== LOC542417 Tubulin beta chain in Zea mays ==

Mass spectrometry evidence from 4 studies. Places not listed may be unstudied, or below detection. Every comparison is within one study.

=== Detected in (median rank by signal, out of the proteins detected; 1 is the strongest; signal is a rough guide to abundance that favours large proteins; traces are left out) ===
leaf	no. 140 of 1500 (1 study)
root (Zea mays with Herbaspirillum seropedicae)	no. 230 of 1000 (1 study)
root	no. 260 of 1000 (3 studies, 89 to 280)

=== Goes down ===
PEG osmotic stress vs control in tolerant line — leaves of popcorn maize seedlings of the osmotic-tolerant inbred line 1824-2 — 1.7x (n=3)